== Cell cycle associated protein 1 (CAPRIN1) in Macaca fascicularis ==

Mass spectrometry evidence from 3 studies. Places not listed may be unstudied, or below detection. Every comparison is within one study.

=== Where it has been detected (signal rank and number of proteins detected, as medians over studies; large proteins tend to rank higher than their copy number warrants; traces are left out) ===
• cerebral cortex [no. 2200 of 5300 (1 study)]
• liver [no. 2400 of 4300 (1 study)]
• spinal cord [no. 3200 of 5200 (1 study)]

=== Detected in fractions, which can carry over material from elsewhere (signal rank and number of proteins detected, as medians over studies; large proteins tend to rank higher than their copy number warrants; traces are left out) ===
• cerebral cortex, synaptosomes [no. 1200 of 7900 (1 study)]